Homo sapiens EFEMP2 – EGF-containing fibulin-like extracellular matrix protein 2

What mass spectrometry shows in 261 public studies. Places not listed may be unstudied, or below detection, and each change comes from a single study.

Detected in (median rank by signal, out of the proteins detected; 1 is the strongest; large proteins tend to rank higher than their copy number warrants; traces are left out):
- intervertebral disc	#240 of 1400 (1 study)
- thoracic aorta	#540 of 6800 (1 study)
- inner annulus fibrosus	#210 of 970 (1 study)
- NP/inner annulus fibrosus	#240 of 990 (1 study)
- nucleus pulposus	#220 of 830 (1 study)
- retinal pigment epithelium	#650 of 7100 (1 study)
- pancreatic tumor stroma	#350 of 1900 (1 study)
- outer annulus fibrosus	#320 of 1500 (1 study)
- carotid artery	#400 of 2200 (1 study)
- lentoid bodies	#870 of 8700 (1 study)
- femoral artery	#630 of 3600 (1 study)
- amniotic fluid	#460 of 1700 (2 studies, 270 to 640)
- infrarenal aorta	#530 of 2300 (1 study)
- pancreatic tumor	#810 of 5100 (4 studies, 670 to 1400)
- cerebrospinal fluid	#370 of 860 (20 studies, middle half 310 to 460)
- mural thrombus	#520 of 1700 (1 study)
- urine	#470 of 1300 (10 studies, middle half 330 to 640)
- myospheres	#650 of 2500 (1 study)
- aqueous humor	#360 of 740 (6 studies, 250 to 500)
- left ventricle myocardium	#780 of 2800 (1 study)
- iPSC-derived cardioids	#1000 of 4600 (1 study)
- iPSC-derived retinal pigment epithelium	#1300 of 7600 (1 study)
- gastric tumor stroma	#600 of 1500 (1 study)
- vitreous humor	#390 of 600 (4 studies, 280 to 440)
- skin	#1000 of 4200 (6 studies, 620 to 2400)
- aortic valve	#1000 of 3800 (1 study)
- arterial media	#420 of 670 (1 study)
- carotid atherosclerotic plaque	#910 of 3000 (2 studies, 730 to 1100)
- Tig120 fibroblasts	#1000 of 3500 (1 study)
- mitral valve	#1000 of 3000 (1 study)
- intestine	#990 of 2600 (1 study)
- sonicate fluid	#1000 of 2700 (1 study)
- fibroblastic foci	#1100 of 2700 (1 study)
- blood plasma	#690 of 1100 (2 studies, 610 to 760)
- ovarian tumor	#1800 of 7300 (3 studies, 1700 to 3700)
- dental pulp stem cells	#1400 of 4400 (1 study)
- intervertebral disc (Homo sapiens with Mycobacterium tuberculosis)	#780 of 1400 (1 study)
- breast	#1600 of 5900 (3 studies, 800 to 3500)
- temporal artery	#1400 of 4200 (1 study)
- ovarian carcinoma	#1500 of 4400 (1 study)
- synovial membrane	#1900 of 7000 (1 study)
- ovary	#1100 of 2300 (1 study)
- stem cell-derived cardiomyocyte aggregates	#1500 of 4000 (1 study)
- DKFZ-BT66 cells	#1900 of 5700 (1 study)
- midbrain organoids	#2000 of 6300 (1 study)
- lung	#1400 of 3200 (8 studies, middle half 1200 to 1700)
- bone marrow stromal cells	#1000 of 1600 (1 study)
- lung tumor	#1800 of 4700 (5 studies, 1200 to 1900)
- pancreatic stroma	#1200 of 2000 (1 study)
- placental villi	#1500 of 3200 (1 study)
- 3D bone model	#1500 of 3300 (1 study)
- MRC-5 cells	#1600 of 3600 (2 studies, 680 to 2500)
- BJ-5ta cells	#2200 of 6400 (1 study)
- liver metastasis	#2300 of 7000 (1 study)
- tear fluid	#1400 of 2700 (2 studies, 1300 to 1500)
- right atrial appendage	#1700 of 3900 (1 study)
- meninges	#1600 of 3100 (1 study)
- occipital artery	#1800 of 4200 (1 study)
- choroid plexus organoids	#2200 of 6300 (1 study)
- iris	#1500 of 2800 (1 study)
- olfactory mucosa	#1600 of 3300 (1 study)
- thyroid gland	#1800 of 4100 (2 studies, 1600 to 2100)
- thyroid	#1300 of 2100 (2 studies, 1200 to 1400)
- placental villi (Homo sapiens with Zika virus)	#1600 of 3200 (1 study)
- craniopharyngioma	#1800 of 3600 (1 study)
- tumor	#2300 of 6200 (1 study)
- colon	#2100 of 4800 (3 studies, 1900 to 2500)
- heart	#2000 of 4400 (2 studies, 1100 to 3000)
- pleura	#2400 of 5500 (1 study)
- colon mucosa	#2300 of 4900 (1 study)
- kidney organoids	#1900 of 3500 (1 study)
- sperm	#2700 of 6800 (2 studies, 1500 to 3800)
- prostate	#1700 of 2500 (1 study)
- astrocytes	#2500 of 5600 (1 study)
- right atrium	#2400 of 5200 (2 studies, 2300 to 2500)
- myocardium	#1800 of 2800 (1 study)
- exocrine pancreas parenchyma	#1700 of 2500 (1 study)
- placenta barrier model	#2900 of 7000 (1 study)
- pancreatic neuroendocrine neoplasm	#2900 of 7000 (1 study)
- urinary bladder	#2400 of 4600 (1 study)
- skin fibroblasts	#2500 of 5000 (4 studies, 1300 to 3600)
- metastatic pancreatic ductal adenocarcinoma tumor	#3000 of 7000 (1 study)
- mesenchymal stem cells	#2800 of 6300 (1 study)
- kidney	#2700 of 5400 (2 studies, 2300 to 3100)
- left ventricle	#3000 of 6700 (2 studies, 2900 to 3100)
- kidney tubules	#2600 of 5000 (1 study)
- left atrium	#2700 of 5300 (1 study)
- HFFF2 cells	#3100 of 6700 (1 study)
- tonsil	#2700 of 5000 (1 study)
- MRC-5 cells (Homo sapiens with Simian adenovirus Y25 with Severe acute respiratory syndrome coronavirus 2)	#2900 of 5900 (1 study)
- medulloblastoma	#3300 of 7700 (2 studies, 3200 to 3500)
- astrocytes (Homo sapiens with Severe acute respiratory syndrome coronavirus 2)	#2900 of 5600 (1 study)
- Burkitt lymphoma tumor	#2700 of 4900 (1 study)
- astrocytes (Homo sapiens with Human immunodeficiency virus 1 with Severe acute respiratory syndrome coronavirus 2)	#2900 of 5600 (1 study)
- fibroblasts	#3000 of 6000 (2 studies, 2000 to 4100)
- foreskin fibroblasts	#3300 of 7200 (1 study)
- dermal fibroblasts	#3000 of 5800 (5 studies, 1000 to 4000)
- medulloblastoma tumor	#3600 of 8300 (1 study)
- valve interstitial cells	#3400 of 7600 (1 study)
- head and neck squamous cell carcinoma tumor	#3800 of 9200 (1 study)
- breast tumor	#2500 of 4000 (4 studies, 1400 to 2900)
- colorectal tumor	#2400 of 3600 (4 studies, 1700 to 2700)
- rectal cancer	#2600 of 4000 (1 study)
- mesangial cells	#3400 of 6800 (1 study)
- nasal mucosa	#2600 of 4000 (1 study)
- melanoma	#3300 of 6100 (2 studies, 2300 to 4300)
- pancreas	#3400 of 6400 (2 studies, 3300 to 3500)
- kidney tubulointerstitium	#3500 of 6800 (1 study)
- interventricular septum	#3100 of 5400 (1 study)
- glioblastoma	#4000 of 8300 (2 studies, 2400 to 5600)
- cerebral organoids	#3400 of 6100 (1 study)
- BT40 cells	#3000 of 4600 (1 study)
- DKFZ-BT40 cells	#3300 of 5600 (1 study)
- iPSC-derived astrocytes	#3800 of 6900 (2 studies, 3000 to 4500)
- oral squamous cell carcinoma	#3100 of 4600 (1 study)
- liver	#3300 of 4900 (3 studies, 2800 to 5500)
- fibroblasts (Homo sapiens with Murine respirovirus)	#4100 of 7300 (1 study)
- myotubes	#3300 of 4800 (1 study)
- Ewing sarcoma xenograft tumors (Homo sapiens with Mus musculus)	#3700 of 5600 (1 study)
- colon goblet cells	#4300 of 6800 (1 study)
- osteoblasts	#4400 of 7100 (1 study)
- hepatic stellate cells	#4200 of 6400 (1 study)
- liver endothelial cells	#5000 of 8400 (1 study)
- IMR-90 cells	#4700 of 7500 (1 study)
- ARPE-19 cells	#5100 of 8300 (1 study)
- iPSC-derived cardiomyocytes	#5400 of 8800 (2 studies, 3900 to 6900)
- endothelial colony forming cells	#5500 of 8300 (1 study)
- HUVEC	#5700 of 8900 (2 studies, 5400 to 5900)
- Merkel cell carcinoma xenograft tumor (Homo sapiens with Mus musculus)	#6400 of 11000 (1 study)
- blood outgrowth endothelial cells	#5700 of 8300 (1 study)
- kidney tubular epithelial cells	#6200 of 9200 (1 study)

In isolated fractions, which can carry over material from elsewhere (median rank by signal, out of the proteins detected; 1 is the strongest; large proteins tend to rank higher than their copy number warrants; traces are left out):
- ASC52telo cells, extracellular vesicles	#160 of 3700 (1 study)
- lung fibroblasts, extracellular matrix	#91 of 850 (1 study)
- cerebrospinal fluid, extracellular vesicles	#120 of 1300 (1 study)
- mesenchymal stromal cells, extracellular vesicles	#160 of 2200 (1 study)
- iPSC-derived astrocytes, culture medium	#200 of 3100 (1 study)
- cardiac progenitor cells, extracellular vesicles	#120 of 1100 (1 study)
- dental pulp stem cells, culture medium	#180 of 2300 (1 study)
- stem cells from human exfoliated deciduous teeth, culture medium	#200 of 2100 (1 study)
- iPSC-derived cardiomyocytes, culture medium	#180 of 1500 (1 study)
- adipocytes, culture medium	#200 of 1600 (1 study)
- fibroblasts, culture medium	#110 of 510 (2 studies, 96 to 130)
- adipose-derived stem cells, culture medium	#140 of 700 (1 study)
- bone marrow mesenchymal stromal cells, culture medium	#240 of 1900 (1 study)
- iPSC-derived cardiac fibroblast matrix, decellularized extracellular matrix	#440 of 5700 (1 study)
- bone marrow mesenchymal stem cells, culture medium	#180 of 870 (1 study)
- WI-26 fibroblasts, culture medium	#270 of 2000 (1 study)
- breast fibroblasts, extracellular vesicles	#210 of 1100 (1 study)
- aorta, anion exchange early peak	#230 of 1200 (1 study)
- urine, extracellular vesicles	#360 of 2700 (3 studies, 200 to 470)
- aorta, anion exchange late peak	#250 of 1200 (1 study)
- mesenchymal stem cells, culture medium	#240 of 950 (1 study)
- keratinocytes, culture medium	#280 of 1200 (1 study)
- adipose-derived mesenchymal stromal cells, culture medium	#250 of 880 (3 studies, 210 to 370)
- cancer-associated fibroblasts, culture medium	#540 of 4100 (1 study)
- aorta, whole extract	#310 of 1200 (1 study)
- myotubes, culture medium	#500 of 2500 (1 study)
- HUVEC, culture medium	#590 of 3100 (1 study)
- engineered vascular tissue, ECM-enriched extract (guanidine)	#1000 of 7800 (1 study)
- cerebrospinal fluid, bead-enriched fraction	#440 of 1500 (1 study)
- pancreatic stellate cells, culture medium	#530 of 2100 (1 study)
- aorta, heparin cation exchange peak	#510 of 1900 (1 study)
- 3D bone model, culture medium	#580 of 2300 (1 study)
- engineered vascular tissue, soluble extract	#1200 of 8100 (1 study)
- glioblastoma cells, culture medium	#660 of 2400 (1 study)
- cerebral cortex, microvessels	#1300 of 6100 (1 study)

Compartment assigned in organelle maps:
- cytosol (UniProt gives secreted and extracellular space)	SGBS preadipocytes

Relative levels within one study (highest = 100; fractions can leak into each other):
- foreskin fibroblasts 100, induced pluripotent stem cells 14, embryoid bodies 11
- cancer-associated fibroblasts culture medium 100, colorectal cancer cell lines culture medium 23, lung cancer cell lines culture medium 21, pancreatic cancer cell lines culture medium 20
- gastric tumor stroma 100, gastric tumor tissue immune cells 26
- fractions of aorta: anion exchange late peak 100, whole extract 51, heparin cation exchange peak 50

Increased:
- 6 Gy irradiation (48 h) vs untreated, in PBRM1 knockout cells, in human 1BR3-hTERT immortalized fibroblasts: 2.9-fold (n=2)
- doxycycline-induced EWSR1-FLI1 knockdown vs untreated, in human A673 Ewing sarcoma cells with doxycycline-inducible EWSR1-FLI1 shRNA: 2.9-fold (n=3)
- osteogenic induction for 14 days vs growth medium (day 0), mock control cells, in human ASC/TERT1 adipose-derived mesenchymal stem cells carrying an empty vector: 2.7-fold (n=3)
- development group (neonates and infants) vs children and adults, in brain microvessels isolated from post-mortem human cortex: 2.2-fold (n=10)
- colorectal cancer vs adenoma, in colorectal carcinoma tissue vs colorectal adenoma tissue: 2.4-fold (n=30)
- L37AY40A mutant anastellin (30 µM, 24 h) vs untreated, in conditioned basal media from primary human coronary artery smooth muscle cells: 1.6-fold (n=3)
- embryoid body differentiation vs undifferentiated stem cells, in embryoid bodies differentiated from human H9 embryonic stem cells vs human H9 embryonic stem cells: 2.4-fold (n=3)
- non-peripartum cardiomyopathy vs healthy donors, in left ventricular myocardium of adult women: 2-fold (n=4)
- elesclomol with CuCl2 vs vehicle (DMSO), in human HT-1080 fibrosarcoma cells: 1.6-fold (n=3)
- RSL3 vs vehicle (DMSO), in human HT-1080 fibrosarcoma cells: 1.5-fold (n=3)
- iPSC-derived endothelial cells (day 21) vs undifferentiated iPSCs, in human iPSC-derived endothelial cells vs human induced pluripotent stem cells: quantified only in iEC (n=3)
- day 34 vs day 22 of differentiation, in kidney organoids differentiated from human induced pluripotent stem cells: 2.1-fold (n=3)
- aortic valve stenosis vs mitral valve regurgitation, in left ventricular myocardial tissue of human adults: 2.2-fold (n=17)
- severe alcohol-related hepatitis vs healthy liver, in RIPA-soluble protein fraction of human liver tissue: 2.4-fold (n=11)
- aging vs control, in human WI-38 fibroblast cells: 2.9-fold

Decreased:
- adrenocortical tumour vs normal adrenal tissue, in adrenal gland tissue from children: 2.7-fold (n=32)
- about 31-33 weeks vs about 20 weeks of gestation, in albumin-depleted amniotic fluid from pregnant women: 1.4-fold (n=7)
- term vs second trimester gestation, in extracellular vesicles isolated from human amniotic fluid: 2.6-fold (n=6)
- HIV-1 and SARS-CoV-2 co-infection vs mock, in primary human brain astrocytes cultured from healthy cortical tissue: 1.4-fold (n=3)
- CHIR99021 plus IFN-gamma vs untreated, in concentrated conditioned medium of human bone marrow-derived multipotent stromal cells cultured in serum-free medium: 1.9-fold (n=4)
- 0.1% blood spike-in vs no blood, in cerebrospinal fluid from human donors: 2.5-fold (n=4)
- 1% blood spike-in vs no blood, in cerebrospinal fluid from human donors: 13-fold (n=4)
- wild-type anastellin (30 µM, 24 h) vs untreated, in conditioned basal media from primary human coronary artery smooth muscle cells: 2.4-fold (n=3)
- conversion into adipocyte-like cells vs non-converted fibroblasts, in normal human dermal fibroblasts cultured in vitro: 3.6-fold (n=6)
- rosiglitazone vs solvent control, in adipocytes differentiated in culture from stromal vascular fraction cells of human subcutaneous adipose tissue: 1.7-fold (n=7)
- neoplastic parenchyma vs histologically healthy acinar parenchyma, in microdissected parenchymal regions of pancreas from pancreatic ductal adenocarcinoma patients: 1.7-fold (n=9)
- HCMV infection (72 h) vs mock, in wild-type cells, in human HFF-1 foreskin fibroblasts: 1.9-fold (n=4)
- HCMV infection (72 h) vs mock, in ZAP knockout cells, in human HFF-1 foreskin fibroblasts: 1.6-fold (n=4)
- narciclasine (24 h) vs DMSO, in human HMC3 microglial cells: 2.6-fold (n=3)
- Inflachromene (5 days) vs untreated, in proliferative early-passage human IMR90 lung fibroblasts: 2.6-fold (n=3)
- iPSC 201B7 vs parental dermal fibroblasts, in human induced pluripotent stem cells 201B7 vs human dermal fibroblasts HDF1388 in culture: quantified only in Fibroblasts (n=3)
- aneurysm tissue without thrombus vs control aorta, in infrarenal abdominal aorta tissue from human adults: 2.7-fold (n=5)
- erdafitinib-resistant vs parental, in human JMSU1 bladder cancer cells: 3.1-fold (n=3)
- hepatocellular carcinoma vs intrahepatic cholangiocarcinoma on normal liver, in fresh-frozen tumour tissue from patients with liver or bile duct cancers: 6.3-fold (n=6)
- IGF1 supplementation vs none, day 3 of differentiation, in primary human myotubes differentiated in culture from skeletal muscle myoblasts in serum-free medium: 2.9-fold (n=4)
- IGF1 supplementation vs none, day 5 of differentiation, in primary human myotubes differentiated in culture from skeletal muscle myoblasts in serum-free medium: 3.2-fold (n=4)
- IGF1 supplementation vs none, day 8 of differentiation, in primary human myotubes differentiated in culture from skeletal muscle myoblasts in serum-free medium: 2.8-fold (n=4)
- IGF1 supplementation vs none, day 9 of differentiation, in primary human myotubes differentiated in culture from skeletal muscle myoblasts in serum-free medium: 3.3-fold (n=4); this study has 2 more such comparisons
- SHP099 vs DMSO, in conditioned medium of human pancreatic stellate cells: 1.6-fold (n=3)
- 12 h after enzymatic dissociation vs undissociated monolayer, in human induced pluripotent stem cell-derived retinal pigment epithelium monolayers: 4.8-fold (n=3)
- 48 h after enzymatic dissociation vs undissociated monolayer, in human induced pluripotent stem cell-derived retinal pigment epithelium monolayers: 3.7-fold (n=3)
- 10 µM TBBPA vs DMSO (8 days), in in vitro differentiated human SGBS adipocytes: 1.7-fold (n=4)
- 7 days after wounding vs 1 day after wounding, in full-thickness skin biopsies from leg wounds of healthy older adults: 1.6-fold (n=14)
- periprosthetic joint infection vs non-infectious arthroplasty failure, in sonicate fluid from arthroplasty components removed at revision surgery from people: 2.3-fold (n=24)
- CKD stage 3 vs healthy controls, in urine of adult people: 4.8-fold (n=6)
- CKD stage 5 vs healthy controls, in urine of adult people: 6.9-fold (n=6)
- reconditioning with whole blood vs decellularized, in tissue-engineered human veins: 1.4-fold (n=15)

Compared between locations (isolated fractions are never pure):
- anion exchange early peak vs protein extract, in guanidine-HCl extracts of thoracic aortic aneurysm tissue from patients: 1.9-fold higher (n=3)
- anion exchange late peak vs protein extract, in guanidine-HCl extracts of thoracic aortic aneurysm tissue from patients: 2-fold higher (n=4)
- CAF secretome vs colorectal cancer cell secretome, in Homo sapiens culture medium: 4-fold higher (n=9)
- P1 subpopulation vs unfractionated bulk sEVs, in Homo sapiens cardiac progenitor cells extracellular vesicles: 3.7-fold lower (n=4)
- P2 subpopulation vs unfractionated bulk sEVs, in Homo sapiens cardiac progenitor cells extracellular vesicles: 2.2-fold lower (n=4)
- P1 vs P2 subpopulation, in small extracellular vesicles from human cardiac progenitor cell cultures, SEC-separated: 1.5-fold lower (n=4)
- isolated cerebral vessels vs bulk cortical tissue, in cortical brain tissue of healthy adult humans: 43-fold higher (n=4)
- extracellular vesicles vs input CSF, in Homo sapiens cerebrospinal fluid: 11-fold higher (n=2, technical repeats)
- fibroblastic focus vs adjacent alveoli, in Homo sapiens: 5.5-fold higher (n=6)
- fibroblastic foci vs IPF alveoli, in laser-capture microdissected formalin-fixed lung tissue from humans: 2.6-fold higher (n=12)
- fibroblasts vs iPSCs, in Homo sapiens: 6.6-fold higher (n=3)
- extracellular vesicle fraction vs soluble factor fraction, in serum-free conditioned medium of human MRC5 lung fibroblasts: 8-fold lower (n=5)
- stroma vs tumor epithelium, in Homo sapiens: 26-fold higher (n=15)
- subacromial bursa vs supraspinatus tendon, in Homo sapiens: 2.4-fold lower (n=7)